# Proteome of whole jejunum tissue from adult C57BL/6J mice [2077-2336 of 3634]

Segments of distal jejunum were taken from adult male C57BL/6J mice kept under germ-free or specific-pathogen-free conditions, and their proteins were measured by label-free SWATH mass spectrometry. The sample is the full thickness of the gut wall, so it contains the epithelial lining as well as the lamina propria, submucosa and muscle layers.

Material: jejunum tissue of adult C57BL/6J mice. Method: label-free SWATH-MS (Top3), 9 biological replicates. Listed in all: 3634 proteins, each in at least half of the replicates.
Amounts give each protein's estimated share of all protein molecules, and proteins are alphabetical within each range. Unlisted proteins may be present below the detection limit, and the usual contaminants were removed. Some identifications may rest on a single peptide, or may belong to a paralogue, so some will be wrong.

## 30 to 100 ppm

* Abcb7
* Acbd5
* Acyp1
* Adam10
* Adi1
* Adpgk
* Adprh
* Ago2
* Ahcyl2
* Aip
* Akap8
* Amacr
* Ankrd17
* Ap3d1
* Ap3s1
* Apip
* Apoe
* Arhgap17
* Arhgef2
* Arl6ip5
* Asah2
* Atg3
* Atl2
* Atl3
* Atp2b4
* Atp6v0a1
* Atp6v1h
* Bag3
* Baiap2l2
* Bcas2
* Bola1
* Bola2
* Bop1
* Brk1
* Brox
* Btnl1
* Bud31
* Cant1
* Carmil1
* Cd82
* Cda
* Cers6
* Cfl2
* Cnot1
* Col2a1
* Colgalt1
* Cox17
* Cox6a1
* Cpsf3
* Cracd
* Cstf2
* Cstf3
* Ctsh
* Cuta
* Cyp2b10
* Cyrib
* Dab1
* Decr2
* Derl1
* Dkc1
* Dnajb1
* Dnajc11
* Dnm1
* Dpf2
* Dpy30
* Drg2
* Dtymk
* Ebna1bp2
* Edf1
* Eea1
* Eef1e1
* Elp1
* Eny2
* Erbin
* Erlin1
* Esyt2
* Exosc2
* Fads1
* Fam114a2
* Fam3c
* Fermt1
* Ftl1
* Ftsj3
* Gatad2b
* Gclc
* Gclm
* Gemin5
* Grn
* Grwd1
* Gsk3b
* H2-K1
* H2-T3
* Hdac2
* Heatr5b
* Hic2
* Hmgn2
* Hmox2
* Hsd17b13
* Hspa14
* Hspbp1
* Igkc
* Irf2bp2
* Irf3
* Isoc2a
* Kgd4
* Lactb2
* Lhpp
* Lims2
* Lingo1
* Lrrc40
* Lsm6
* Lsm7
* Lzic
* Mad2l1
* Mal2
* Man1a1
* Man2b1
* Man2b2
* Mavs
* Mcts1
* Mettl26
* Mga
* Micu1
* Micu2
* Mix23
* Mki67
* Mob4
* Mov10
* Mrpl19
* Mrpl39
* Mrpl40
* Mrpl43
* Mrpl46
* Mrpl47
* Mrpl50
* Mrps27
* Mrps9
* Mrrf
* Mt-Cyb
* Mtnd1
* Mustn1
* Myadm
* Mycbp
* Mycbp2
* Nadk2
* Napg
* Ncapd2
* Ncbp1
* Ndrg3
* Ndufa3
* Nebl
* Nfs1
* Nln
* Npl
* Nploc4
* Nptn
* Nrdc
* Nucks1
* Nudt19
* Nudt5
* Nup35
* Nup88
* Nxf1
* Ociad2
* Paip1
* Pak1
* Pbdc1
* Pcmt1
* Pdcl3
* Pde12
* Pds5a
* Pes1
* Phyh
* Pigs
* Pls3
* Pnkp
* Pnpt1
* Poldip3
* Polr1c
* Polr2a
* Polr2c
* Ppif
* Ppp2r1b
* Ppp5c
* Ppp6c
* Ppt1
* Prpf38b
* Prpf4
* Prpsap2
* Psat1
* Psph
* Ptcd3
* Ptpn11
* Ptpn23
* Pxdn
* Qki
* Rab35
* Rae1
* Rala
* Rbmxl1
* Rcn2
* Rgn
* Ripk3
* Rnmt
* S100a11
* Safb
* Scamp2
* Sec11c
* Sec62
* Selenof
* Selenom
* Sfxn3
* Slc30a7
* Slc4a4
* Slc7a9
* Smarca4
* Smurf1
* Snrpc
* Soat2
* Spag7
* Spint1
* Sqle
* Srp14
* Srsf9
* Stat1
* Stim1
* Stom
* Stub1
* Stx5
* Sympk
* Synj2bp
* Tbrg4
* Tdrd1
* Thumpd1
* Timm23
* Tjp3
* Tmem167a
* Tmem214
* Tmem236
* Tmlhe
* Tmx1
* Tppp3
* Tra2a
* Tram1
* Trmt112
* Tubb1
* Twf2
* Ube2z
* Ubqln2
* Ubr4
* Ufc1
* Usp4
* Vps28
* Vrk1
* Wdr12
* Wdr18
* Wdr43
* Wdr77
* Xpo7
* Ythdf3